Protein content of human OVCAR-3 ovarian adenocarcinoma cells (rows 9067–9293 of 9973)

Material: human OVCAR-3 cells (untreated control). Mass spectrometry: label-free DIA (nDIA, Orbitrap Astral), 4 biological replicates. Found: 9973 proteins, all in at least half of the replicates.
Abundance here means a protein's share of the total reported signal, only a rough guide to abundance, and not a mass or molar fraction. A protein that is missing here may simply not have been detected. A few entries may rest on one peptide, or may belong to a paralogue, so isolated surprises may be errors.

Gene,Protein,Abundance (ppm),Seen in
SCMH1,Polycomb protein SCMH1,2.4,4/4
SALL3,Sal-like protein 3,2.4,4/4
IMMP2L,Mitochondrial inner membrane protease subunit 2,2.4,4/4
SMAD6,Mothers against decapentaplegic homolog 6,2.4,4/4
RASSF2,Ras association domain-containing protein 2,2.4,4/4
KIF3C,Kinesin-like protein KIF3C,2.4,4/4
ZC3H12C,Probable ribonuclease ZC3H12C,2.4,4/4
NUDT13,"NAD(P)H pyrophosphatase NUDT13, mitochondrial",2.4,4/4
HRH1,Histamine H1 receptor,2.4,4/4
CEP57,Centrosomal protein of 57 kDa,2.4,4/4
NPHP4,Nephrocystin-4,2.4,4/4
NUAK2,NUAK family SNF1-like kinase 2,2.4,4/4
ZNF208,Zinc finger protein 208,2.4,4/4
RFWD3,E3 ubiquitin-protein ligase RFWD3,2.4,4/4
PRG4,Proteoglycan 4,2.4,4/4
ZNF250,Zinc finger protein 250,2.4,4/4
PREX2,"Phosphatidylinositol 3,4,5-trisphosphate-dependent Rac exchanger 2 protein",2.4,2/4
ZNF595,Zinc finger protein 595,2.4,4/4
SS18L2,SS18-like protein 2,2.4,4/4
KLHL24,Kelch-like protein 24,2.4,4/4
PAQR3,Progestin and adipoQ receptor family member 3,2.4,4/4
ZDHHC12,Palmitoyltransferase ZDHHC12,2.4,3/4
EFHC1,EF-hand domain-containing protein 1,2.4,4/4
TET3,Methylcytosine dioxygenase TET3,2.4,4/4
XDH,Xanthine dehydrogenase/oxidase,2.4,4/4
ZC3H12A,Endoribonuclease ZC3H12A,2.4,4/4
CERS1,Ceramide synthase 1,2.4,4/4
ZBTB24,Zinc finger and BTB domain-containing protein 24,2.4,4/4
KDM4F,Probable lysine-specific demethylase 4F,2.4,4/4
TATDN2,3'-5' RNA nuclease TATDN2,2.4,4/4
ZNF518A,Zinc finger protein 518A,2.4,4/4
ATP2A3,Sarcoplasmic/endoplasmic reticulum calcium ATPase 3,2.4,4/4
PRKCH,Protein kinase C eta type,2.4,4/4
ZBTB4,Zinc finger and BTB domain-containing protein 4,2.4,4/4
TMEM268,Transmembrane protein 268,2.4,4/4
YBX2,Y-box-binding protein 2,2.4,4/4
FAM161A,Protein FAM161A,2.3,2/4
KCTD2,BTB/POZ domain-containing protein KCTD2,2.3,4/4
TSNARE1,t-SNARE domain-containing protein 1,2.3,4/4
CCDC57,Coiled-coil domain-containing protein 57,2.3,4/4
PPP1R35,Protein phosphatase 1 regulatory subunit 35,2.3,4/4
FANCM,Fanconi anemia group M protein,2.3,4/4
TMPRSS2,Transmembrane protease serine 2,2.3,3/4
PHLPP1,PH domain leucine-rich repeat-containing protein phosphatase 1,2.3,4/4
UBXN2A,UBX domain-containing protein 2A,2.3,4/4
E2F8,Transcription factor E2F8,2.3,4/4
SPACA9,Sperm acrosome-associated protein 9,2.3,3/4
SIAH1,E3 ubiquitin-protein ligase SIAH1,2.3,4/4
PABIR1,PPP2R1A-PPP2R2A-interacting phosphatase regulator 1,2.3,4/4
ENPP1,Ectonucleotide pyrophosphatase/phosphodiesterase family member 1,2.3,4/4
INO80B,INO80 complex subunit B,2.3,4/4
ZHX1-C8orf76,"Zinc fingers and homeoboxes protein 1, isoform 2",2.3,4/4
IL13RA1,Interleukin-13 receptor subunit alpha-1,2.3,4/4
CRPPA,D-ribitol-5-phosphate cytidylyltransferase,2.3,4/4
PAOX,Peroxisomal N(1)-acetyl-spermine/spermidine oxidase,2.3,4/4
ZBTB5,Zinc finger and BTB domain-containing protein 5,2.3,4/4
STK32C,Serine/threonine-protein kinase 32C,2.3,4/4
CRLS1,Cardiolipin synthase (CMP-forming),2.3,4/4
RAB11FIP3,Rab11 family-interacting protein 3,2.3,4/4
KIF5A,Kinesin heavy chain isoform 5A,2.3,4/4
TNFAIP3,Tumor necrosis factor alpha-induced protein 3,2.3,4/4
ZNF7,Zinc finger protein 7,2.3,4/4
C9orf40,Uncharacterized protein C9orf40,2.3,4/4
ABHD18,Protein ABHD18,2.3,4/4
EGR1,Early growth response protein 1,2.3,4/4
RAB3B,Ras-related protein Rab-3B,2.3,4/4
USP30,Ubiquitin carboxyl-terminal hydrolase 30,2.3,4/4
GPATCH2L,G patch domain-containing protein 2-like,2.3,4/4
NMNAT2,Nicotinamide/nicotinic acid mononucleotide adenylyltransferase 2,2.3,4/4
LIPG,Endothelial lipase,2.3,4/4
UMAD1,UBAP1-MVB12-associated (UMA)-domain containing protein 1,2.3,4/4
CHN2,Beta-chimaerin,2.3,4/4
GNB5,Guanine nucleotide-binding protein subunit beta-5,2.3,4/4
TTN,Titin,2.3,3/4
ANKEF1,Ankyrin repeat and EF-hand domain-containing protein 1,2.3,4/4
CEP63,Centrosomal protein of 63 kDa,2.3,4/4
PLK2,Serine/threonine-protein kinase PLK2,2.3,4/4
TEPSIN,AP-4 complex accessory subunit Tepsin,2.3,4/4
SMOX,Spermine oxidase,2.3,4/4
SOX8,Transcription factor SOX-8,2.3,4/4
EFCAB9,EF-hand calcium-binding domain-containing protein 9,2.3,4/4
ZDHHC18,Palmitoyltransferase ZDHHC18,2.3,4/4
NFKBIE,NF-kappa-B inhibitor epsilon,2.2,4/4
CRY1,Cryptochrome-1,2.2,4/4
SCAND1,SCAN domain-containing protein 1,2.2,4/4
IFT46,Intraflagellar transport protein 46 homolog,2.2,4/4
FER1L6,Fer-1-like protein 6,2.2,4/4
CRYAA,Alpha-crystallin A chain,2.2,3/4
SLCO3A1,Solute carrier organic anion transporter family member 3A1,2.2,4/4
CHST10,Carbohydrate sulfotransferase 10,2.2,4/4
ZNF526,Zinc finger protein 526,2.2,4/4
MYC,Myc proto-oncogene protein,2.2,4/4
TRERF1,Transcriptional-regulating factor 1,2.2,4/4
KDM8,Bifunctional peptidase and arginyl-hydroxylase JMJD5,2.2,4/4
BTN3A3,Butyrophilin subfamily 3 member A3,2.2,4/4
ARHGAP30,Rho GTPase-activating protein 30,2.2,4/4
DOK1,Docking protein 1,2.2,4/4
TMEM208,Transmembrane protein 208,2.2,4/4
SLFN13,Schlafen family member 13,2.2,4/4
ZBTB3,Zinc finger and BTB domain-containing protein 3,2.2,4/4
SREK1IP1,Protein SREK1IP1,2.2,4/4
CCSAP,"Centriole, cilia and spindle-associated protein",2.2,4/4
TRANK1,TPR and ankyrin repeat-containing protein 1,2.2,4/4
ELOF1,Transcription elongation factor 1 homolog,2.2,4/4
ORAI1,Calcium release-activated calcium channel protein 1,2.2,4/4
H1-6,Histone H1t,2.2,4/4
EIF2AK1,Eukaryotic translation initiation factor 2-alpha kinase 1,2.2,4/4
TXNDC11,Thioredoxin domain-containing protein 11,2.2,4/4
ANGEL1,Protein angel homolog 1,2.2,4/4
PLEKHN1,Pleckstrin homology domain-containing family N member 1,2.2,4/4
FAAP20,Fanconi anemia core complex-associated protein 20,2.2,4/4
FAM185A,Protein FAM185A,2.2,4/4
TTC31,Tetratricopeptide repeat protein 31,2.2,4/4
WDR53,WD repeat-containing protein 53,2.2,4/4
MRAS,Ras-related protein M-Ras,2.2,4/4
ANKS6,Ankyrin repeat and SAM domain-containing protein 6,2.2,4/4
KATNIP,Katanin-interacting protein,2.2,4/4
SLX4IP,Protein SLX4IP,2.2,4/4
ANKS3,Ankyrin repeat and SAM domain-containing protein 3,2.2,4/4
CX3CL1,Fractalkine,2.2,4/4
TTMP,TPA-induced transmembrane protein,2.2,4/4
MYO3A,Myosin-IIIa,2.2,4/4
RGS19,Regulator of G-protein signaling 19,2.2,4/4
HOXB5,Homeobox protein Hox-B5,2.2,4/4
NPAS3,Neuronal PAS domain-containing protein 3,2.2,4/4
CADM4,Cell adhesion molecule 4,2.2,4/4
BHLHE40,Class E basic helix-loop-helix protein 40,2.2,4/4
CPAP,Centrosomal P4.1-associated protein,2.2,4/4
NPNT,Nephronectin,2.2,4/4
RFX2,DNA-binding protein RFX2,2.2,4/4
SOX9,Transcription factor SOX-9,2.2,4/4
N4BP3,NEDD4-binding protein 3,2.2,4/4
DYNLT3,Dynein light chain Tctex-type 3,2.2,4/4
SULT1E1,Sulfotransferase 1E1,2.1,4/4
ZNF367,Zinc finger protein 367,2.1,4/4
SLITRK2,SLIT and NTRK-like protein 2,2.1,4/4
NID1,Nidogen-1,2.1,4/4
APBA3,Amyloid-beta A4 precursor protein-binding family A member 3,2.1,4/4
TMEM39B,Transmembrane protein 39B,2.1,4/4
ZNF776,Zinc finger protein 776,2.1,4/4
ABHD14A,Protein ABHD14A,2.1,4/4
TBC1D16,TBC1 domain family member 16,2.1,4/4
CBFA2T2,Protein CBFA2T2,2.1,4/4
PPP4R4,Serine/threonine-protein phosphatase 4 regulatory subunit 4,2.1,4/4
PREX1,"Phosphatidylinositol 3,4,5-trisphosphate-dependent Rac exchanger 1 protein",2.1,4/4
PCARE,Photoreceptor cilium actin regulator,2.1,4/4
TTC7B,Tetratricopeptide repeat protein 7B,2.1,4/4
AMER1,APC membrane recruitment protein 1,2.1,4/4
NIN,Ninein,2.1,4/4
CFAP410,Cilia- and flagella-associated protein 410,2.1,4/4
RPUSD1,RNA pseudouridylate synthase domain-containing protein 1,2.1,4/4
TGIF2,Homeobox protein TGIF2,2.1,4/4
TFDP2,Transcription factor Dp-2,2.1,4/4
C4orf33,UPF0462 protein C4orf33,2.1,4/4
RUSC2,AP-4 complex accessory subunit RUSC2,2.1,4/4
LYSMD3,LysM and putative peptidoglycan-binding domain-containing protein 3,2.1,4/4
HEXIM2,Protein HEXIM2,2.1,4/4
USP41,Putative ubiquitin carboxyl-terminal hydrolase 41,2.1,4/4
CGRRF1,Cell growth regulator with RING finger domain protein 1,2.1,4/4
COL17A1,Collagen alpha-1(XVII) chain,2.1,3/4
PELI2,E3 ubiquitin-protein ligase pellino homolog 2,2.1,4/4
NAPB,Beta-soluble NSF attachment protein,2.1,4/4
CITED4,Cbp/p300-interacting transactivator 4,2.1,4/4
SLC4A8,Electroneutral sodium bicarbonate exchanger 1,2.1,4/4
MAGEF1,Melanoma-associated antigen F1,2.1,4/4
STAT4,Signal transducer and activator of transcription 4,2.1,4/4
TMEM219,Insulin-like growth factor-binding protein 3 receptor,2.1,4/4
HBP1,HMG box-containing protein 1,2.1,4/4
ATP23,Mitochondrial inner membrane protease ATP23 homolog,2.1,4/4
ZNF460,Zinc finger protein 460,2.1,4/4
SYT11,Synaptotagmin-11,2.1,4/4
PRUNE2,Protein prune homolog 2,2.1,4/4
MAP3K21,Mitogen-activated protein kinase kinase kinase 21,2.1,4/4
NPTXR,Neuronal pentraxin receptor,2.1,4/4
VILL,Villin-like protein,2.1,4/4
MAPK12,Mitogen-activated protein kinase 12,2.1,4/4
ANKRD10,Ankyrin repeat domain-containing protein 10,2.1,4/4
AXIN1,Axin-1,2.1,4/4
PCBP4,Poly(rC)-binding protein 4,2.1,4/4
C4orf46,Renal cancer differentiation gene 1 protein,2.1,4/4
IL10RB,Interleukin-10 receptor subunit beta,2.1,4/4
ROBO2,Roundabout homolog 2,2.1,4/4
EPHA4,Ephrin type-A receptor 4,2.1,4/4
LSM11,U7 snRNA-associated Sm-like protein LSm11,2.1,4/4
CACFD1,Calcium channel flower homolog,2.1,4/4
EPSTI1,Epithelial-stromal interaction protein 1,2.1,4/4
MALL,MAL-like protein,2.1,4/4
IFNAR1,Interferon alpha/beta receptor 1,2.1,4/4
TMEM248,Transmembrane protein 248,2,4/4
PPRC1,Peroxisome proliferator-activated receptor gamma coactivator-related protein 1,2,4/4
ZBTB14,Zinc finger and BTB domain-containing protein 14,2,4/4
MAFK,Transcription factor MafK,2,4/4
SIK1B,Putative serine/threonine-protein kinase SIK1B,2,4/4
METTL4,N(6)-adenine-specific methyltransferase METTL4,2,4/4
HLA-DRB1,"HLA class II histocompatibility antigen, DRB1 beta chain",2,3/4
KMT5A,N-lysine methyltransferase KMT5A,2,4/4
GTF2H2C,General transcription factor IIH subunit 2-like protein,2,4/4
MATN2,Matrilin-2,2,3/4
DNAAF3,Dynein axonemal assembly factor 3,2,4/4
NRG1,"Pro-neuregulin-1, membrane-bound isoform",2,4/4
PLEKHA8,Pleckstrin homology domain-containing family A member 8,2,4/4
RGL1,Ral guanine nucleotide dissociation stimulator-like 1,2,4/4
MB,Myoglobin,2,4/4
ZNF395,Zinc finger protein 395,2,4/4
TINAGL1,Tubulointerstitial nephritis antigen-like,2,4/4
BCLAF3,BCLAF1 and THRAP3 family member 3,2,4/4
TSPAN4,Tetraspanin-4,2,4/4
CCNE2,G1/S-specific cyclin-E2,2,4/4
RFTN1,Raftlin,2,4/4
TCF7L1,Transcription factor 7-like 1,2,4/4
GRAMD2A,GRAM domain-containing protein 2A,2,4/4
SPPL3,Signal peptide peptidase-like 3,2,4/4
CEP89,Centrosomal protein of 89 kDa,2,4/4
GINM1,Glycoprotein integral membrane protein 1,2,4/4
DEPDC1,DEP domain-containing protein 1A,2,4/4
MUC20,Mucin-20,2,4/4
HYKK,Hydroxylysine kinase,2,3/4
TMTC4,Protein O-mannosyl-transferase TMTC4,2,4/4
ENOX2,Ecto-NOX disulfide-thiol exchanger 2,2,4/4
CTTNBP2,Cortactin-binding protein 2,2,4/4
FOXO1,Forkhead box protein O1,2,4/4
MPHOSPH9,M-phase phosphoprotein 9,2,4/4
SETD5,Histone-lysine N-methyltransferase SETD5,2,4/4
INO80D,INO80 complex subunit D,2,4/4
B3GALNT1,"UDP-GalNAc:beta-1,3-N-acetylgalactosaminyltransferase 1",2,4/4
BANK1,B-cell scaffold protein with ankyrin repeats,2,4/4
DGCR2,Integral membrane protein DGCR2/IDD,2,4/4